**NOP10 (Nucleolar protein 10), Sus scrofa**

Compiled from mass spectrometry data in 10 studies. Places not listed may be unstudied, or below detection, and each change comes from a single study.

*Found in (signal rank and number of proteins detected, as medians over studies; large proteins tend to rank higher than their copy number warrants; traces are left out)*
- lung	no. 990 of 2800 (2 studies, 410 to 1600)
- pancreas	no. 1700 of 6500 (2 studies, 1100 to 2300)
- breast	no. 1300 of 2200 (1 study)
- lung	no. 2400 of 6100 (1 study)
- duodenum	no. 2200 of 3500 (1 study)
- jejunum	no. 2200 of 3500 (1 study)
- longissimus dorsi muscle	no. 2800 of 5100 (1 study)
- pancreatic ductal organoids	no. 3600 of 8300 (1 study)
- liver	no. 3400 of 5600 (1 study)

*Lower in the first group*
- longissimus dorsi muscle of large-body Lijiang pigs; 6 months vs 0 months old, large-body Lijiang pigs: quantified only in large 0 mo (n=3)